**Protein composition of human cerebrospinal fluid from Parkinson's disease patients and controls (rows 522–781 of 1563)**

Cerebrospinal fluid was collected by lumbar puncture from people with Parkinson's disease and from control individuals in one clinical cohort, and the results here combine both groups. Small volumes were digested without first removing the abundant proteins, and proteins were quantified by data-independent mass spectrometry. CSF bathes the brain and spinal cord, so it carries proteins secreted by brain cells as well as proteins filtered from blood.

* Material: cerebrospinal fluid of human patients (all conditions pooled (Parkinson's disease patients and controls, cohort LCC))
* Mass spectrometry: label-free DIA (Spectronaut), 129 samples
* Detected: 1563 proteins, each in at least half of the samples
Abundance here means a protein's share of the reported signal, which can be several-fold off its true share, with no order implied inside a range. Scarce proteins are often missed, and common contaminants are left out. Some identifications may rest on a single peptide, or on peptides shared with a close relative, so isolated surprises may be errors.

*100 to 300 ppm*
gene name,protein
ACTC1/ACTA1,"Actin, alpha cardiac muscle 1"
ADIPOQ,Adiponectin
AEBP1,Adipocyte enhancer-binding protein 1
ANG,Angiogenin
ANGPTL7,Angiopoietin-related protein 7
B3GALNT1,"UDP-GalNAc:beta-1,3-N-acetylgalactosaminyltransferase 1"
BCHE,Cholinesterase
BSG,Basigin
C1QTNF5,Complement C1q tumor necrosis factor-related protein 5
CA4,Carbonic anhydrase 4
CAMK2B,Calcium/calmodulin-dependent protein kinase type II subunit beta
CD5L,CD5 antigen-like
CDH15,Cadherin-15
CDH6,Cadherin-6
CHRDL1,Chordin-like protein 1
CLEC11A,C-type lectin domain family 11 member A
CNR1,Cannabinoid receptor 1
CNTNAP2,Contactin-associated protein-like 2
CPED1,Cadherin-like and PC-esterase domain-containing protein 1
CTSC,Dipeptidyl peptidase 1
CTSO,Cathepsin O
CYTL1,Cytokine-like protein 1
DIPK1C,Divergent protein kinase domain 1C
DSC2,Desmocollin-2
DSP,Desmoplakin
DYNLL2,"Dynein light chain 2, cytoplasmic"
EFNA3,Ephrin-A3
EPDR1,Mammalian ependymin-related protein 1
EPHA10,Ephrin type-A receptor 10
F9,Coagulation factor IX
FAM20C,Extracellular serine/threonine protein kinase FAM20C
FAT2,Protocadherin Fat 2
FBLN2,Fibulin-2
FBN1,Fibrillin-1
FETUB,Fetuin-B
FRRS1L,DOMON domain-containing protein FRRS1L
FXYD6,FXYD domain-containing ion transport regulator 6
GALNT13,Polypeptide N-acetylgalactosaminyltransferase 13
GDA,Guanine deaminase
GFRA2,GDNF family receptor alpha-2
GNPTG,N-acetylglucosamine-1-phosphotransferase subunit gamma
GRIA4,Glutamate receptor 4
GSTP1,Glutathione S-transferase P
HABP2,Factor VII-activating protease
HEXB,Beta-hexosaminidase subunit beta
HLA-C,"HLA class I histocompatibility antigen, C alpha chain"
HSPA5,Endoplasmic reticulum chaperone BiP
HSPE1,"10 kDa heat shock protein, mitochondrial"
ICAM5,Intercellular adhesion molecule 5
IGFBP3,Insulin-like growth factor-binding protein 3
IGFBP5,Insulin-like growth factor-binding protein 5
IGHV1-24,Immunoglobulin heavy variable 1-24
IGKV1-16,Immunoglobulin kappa variable 1-16
IGKV1-5,Immunoglobulin kappa variable 1-5
IGKV1D-13/IGKV1-13,Immunoglobulin kappa variable 1D-13
IGKV2D-29,Immunoglobulin kappa variable 2D-29
IGLV2-18,Immunoglobulin lambda variable 2-18
IGLV3-19,Immunoglobulin lambda variable 3-19
IGLV6-57,Immunoglobulin lambda variable 6-57
ITIH3,Inter-alpha-trypsin inhibitor heavy chain H3
ITM2B,Integral membrane protein 2B
L1CAM,Neural cell adhesion molecule L1
LAIR1,Leukocyte-associated immunoglobulin-like receptor 1
LFNG,"Beta-1,3-N-acetylglucosaminyltransferase lunatic fringe"
LINGO1,Leucine-rich repeat and immunoglobulin-like domain-containing nogo receptor-interacting protein 1
LMAN1,Protein ERGIC-53
LRP11,Low-density lipoprotein receptor-related protein 11
LTBP2,Latent-transforming growth factor beta-binding protein 2
MAN1C1,"Mannosyl-oligosaccharide 1,2-alpha-mannosidase IC"
MANSC1,MANSC domain-containing protein 1
MASP2,Mannan-binding lectin serine protease 2
MGAT1,"Alpha-1,3-mannosyl-glycoprotein 2-beta-N-acetylglucosaminyltransferase"
MYDGF,Myeloid-derived growth factor
NCR3LG1,Natural cytotoxicity triggering receptor 3 ligand 1
NID1,Nidogen-1
NTNG1,Netrin-G1
NTRK3,NT-3 growth factor receptor
PCDH1,Protocadherin-1
PCDHAC2,Protocadherin alpha-C2
PHOX2B,Paired mesoderm homeobox protein 2B
PLEKHB1,Pleckstrin homology domain-containing family B member 1
PLXDC1,Plexin domain-containing protein 1
PLXNB2,Plexin-B2
PRDX1,Peroxiredoxin-1
PRKCSH,Glucosidase 2 subunit beta
PROZ,Vitamin K-dependent protein Z
PRSS23,Serine protease 23
PTPRD,Receptor-type tyrosine-protein phosphatase delta
PTPRS,Receptor-type tyrosine-protein phosphatase S
PVR,Poliovirus receptor
RNF13,E3 ubiquitin-protein ligase RNF13
ROBO1,Roundabout homolog 1
SELENOM,Selenoprotein M
SELENOS,Selenoprotein S
SEMA3G,Semaphorin-3G
SLC39A10,Zinc transporter ZIP10
SLC3A2,Amino acid transporter heavy chain SLC3A2
SMPDL3B,Acid sphingomyelinase-like phosphodiesterase 3b
SORCS3,VPS10 domain-containing receptor SorCS3
SORT1,Sortilin
SPINT2,Kunitz-type protease inhibitor 2
SSC5D,Soluble scavenger receptor cysteine-rich domain-containing protein SSC5D
ST6GAL2,"Beta-galactoside alpha-2,6-sialyltransferase 2"
TALDO1,Transaldolase
TGFBR3,Transforming growth factor beta receptor type 3
THBS4,Thrombospondin-4
TNFRSF21,Tumor necrosis factor receptor superfamily member 21
TNR,Tenascin-R
TYRO3,Tyrosine-protein kinase receptor TYRO3
WFDC1,WAP four-disulfide core domain protein 1
YWHAZ,14-3-3 protein zeta/delta

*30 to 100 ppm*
gene,name
ABHD14A,Protein ABHD14A
ABI3BP,Target of Nesh-SH3
ACYP2,Acylphosphatase-2
ADAM10,Disintegrin and metalloproteinase domain-containing protein 10
ADAM11,Disintegrin and metalloproteinase domain-containing protein 11
ADGRL3,Adhesion G protein-coupled receptor L3
AJAP1,Adherens junction-associated protein 1
APOL1,Apolipoprotein L1
ARSA,Arylsulfatase A
ATP1B2,Sodium/potassium-transporting ATPase subunit beta-2
B3GNT2,"N-acetyllactosaminide beta-1,3-N-acetylglucosaminyltransferase 2"
BASP1,Brain acid soluble protein 1
C1QL3,Complement C1q-like protein 3
C1QTNF3,Complement C1q tumor necrosis factor-related protein 3
C1QTNF4,Complement C1q tumor necrosis factor-related protein 4
CA11,Carbonic anhydrase-related protein 11
CALM1/CALM2/CALM3,Calmodulin-1
CAMK2G,Calcium/calmodulin-dependent protein kinase type II subunit gamma
CANT1,Soluble calcium-activated nucleotidase 1
CBLN4,Cerebellin-4
CBR1,Carbonyl reductase [NADPH] 1
CD200,OX-2 membrane glycoprotein
CDH4,Cadherin-4
CDH5,Cadherin-5
CHST10,Carbohydrate sulfotransferase 10
CLN5,Bis(monoacylglycero)phosphate synthase CLN5
COL15A1,Collagen alpha-1(XV) chain
COMP,Cartilage oligomeric matrix protein
CPN2,Carboxypeptidase N subunit 2
CRYM,Ketimine reductase mu-crystallin
CSTB,Cystatin-B
CTSS,Cathepsin S
CXCL16,C-X-C motif chemokine 16
CYCS,Cytochrome c
DDAH1,"N(G),N(G)-dimethylarginine dimethylaminohydrolase 1"
DNASE2,Deoxyribonuclease-2-alpha
DPP6,A-type potassium channel modulatory protein DPP6
DPT,Dermatopontin
EFNB1,Ephrin-B1
EFNB2,Ephrin-B2
ENO2,Gamma-enolase
EPHB6,Ephrin type-B receptor 6
EXTL3,Exostosin-like 3
FABP5,Fatty acid-binding protein 5
FGFBP2,Fibroblast growth factor-binding protein 2
FGFR2,Fibroblast growth factor receptor 2
FUCA1,Tissue alpha-L-fucosidase
FZD7/FZD2,Frizzled-7
GALNT10,Polypeptide N-acetylgalactosaminyltransferase 10
GALNT16,Polypeptide N-acetylgalactosaminyltransferase 16
GALNT2,Polypeptide N-acetylgalactosaminyltransferase 2
GALNT6,Polypeptide N-acetylgalactosaminyltransferase 6
GALNT7,N-acetylgalactosaminyltransferase 7
GANAB,Neutral alpha-glucosidase AB
GAP43,Neuromodulin
GAPDH,Glyceraldehyde-3-phosphate dehydrogenase
GAS6,Growth arrest-specific protein 6
GDI2,Rab GDP dissociation inhibitor beta
GFAP,Glial fibrillary acidic protein
GLDN,Gliomedin
GNS,N-acetylglucosamine-6-sulfatase
GOLIM4,Golgi integral membrane protein 4
HAVCR2,Hepatitis A virus cellular receptor 2
HGFAC,Hepatocyte growth factor activator serine protease
HPR,Haptoglobin-related protein
HS6ST1,Heparan-sulfate 6-O-sulfotransferase 1
HS6ST3,Heparan-sulfate 6-O-sulfotransferase 3
HSP90AB4P,Putative heat shock protein HSP 90-beta 4
HSP90B1,Endoplasmin
HTRA1,Serine protease HTRA1
HYOU1,Hypoxia up-regulated protein 1
IFI30,Gamma-interferon-inducible lysosomal thiol reductase
IGHV1-69-2,Immunoglobulin heavy variable 1-69-2
IGHV2-5,Immunoglobulin heavy variable 2-5
IGHV3-15,Immunoglobulin heavy variable 3-15
IGHV3-64D,Immunoglobulin heavy variable 3-64D
IGKV1D-16,Immunoglobulin kappa variable 1D-16
IGLON5,IgLON family member 5
IGLV3-10,Immunoglobulin lambda variable 3-10
IGLV5-39,Immunoglobulin lambda variable 5-39
IGSF1,Immunoglobulin superfamily member 1
KIT,Mast/stem cell growth factor receptor Kit
KLK11,Kallikrein-11
LAYN,Layilin
LOX,Protein-lysine 6-oxidase
LRP1,Prolow-density lipoprotein receptor-related protein 1
MAG,Myelin-associated glycoprotein
MCFD2,Multiple coagulation factor deficiency protein 2
MEGF9,Multiple epidermal growth factor-like domains protein 9
METRNL,Meteorin-like protein
MFGE8,Lactadherin
MINPP1,Multiple inositol polyphosphate phosphatase 1
MOG,Myelin-oligodendrocyte glycoprotein
MPZ,Myelin protein P0
MST1,Hepatocyte growth factor-like protein
MXRA8,Matrix remodeling-associated protein 8
NAXE,NAD(P)H-hydrate epimerase
NDRG2,Protein NDRG2
NDRG4,Protein NDRG4
NENF,Neudesin
NEU1,Sialidase-1
NID2,Nidogen-2
NPEPPS,Puromycin-sensitive aminopeptidase
NRP1,Neuropilin-1
OLFM1,Noelin
OSCAR,Osteoclast-associated immunoglobulin-like receptor
PAPLN,Papilin
PCDH17,Protocadherin-17
PCDH7,Protocadherin-7
PCDH9,Protocadherin-9
PCP4,Calmodulin regulator protein PCP4
PCSK2,Neuroendocrine convertase 2
PDGFRB,Platelet-derived growth factor receptor beta
PDYN,Proenkephalin-B
PGAM1,Phosphoglycerate mutase 1
PLXNB1,Plexin-B1
PNOC,Prepronociceptin
PODXL2,Podocalyxin-like protein 2
PPT1,Palmitoyl-protein thioesterase 1
PRAP1,Proline-rich acidic protein 1
PRG4,Proteoglycan 4
PTN,Pleiotrophin
PTPRJ,Receptor-type tyrosine-protein phosphatase eta
RTN4RL1,Reticulon-4 receptor-like 1
S100B,Protein S100-B
SAA1,Serum amyloid A-1 protein
SCN1B,Sodium channel regulatory subunit beta-1
SCN3B,Sodium channel regulatory subunit beta-3
SELENOF,Selenoprotein F
SHISA7,Protein shisa-7
SKP1,S-phase kinase-associated protein 1
SLITRK5,SLIT and NTRK-like protein 5
SNED1,"Sushi, nidogen and EGF-like domain-containing protein 1"
SORL1,Sortilin-related receptor
SPON1,Spondin-1
ST3GAL6,"Type 2 lactosamine alpha-2,3-sialyltransferase"
STMN1,Stathmin
TAC3,Tachykinin-3
TAGLN,Transgelin
TBCA,Tubulin-specific chaperone A
TMEM25,Transmembrane protein 25
TMSB4X,Thymosin beta-4
TNFRSF12A,Tumor necrosis factor receptor superfamily member 12A
TNXB,Tenascin-X
VAPA,Vesicle-associated membrane protein-associated protein A
VSIG4,V-set and immunoglobulin domain-containing protein 4
WBP2,WW domain-binding protein 2
WSCD1,Sialate:O-sulfotransferase 1
XXYLT1,Xyloside xylosyltransferase 1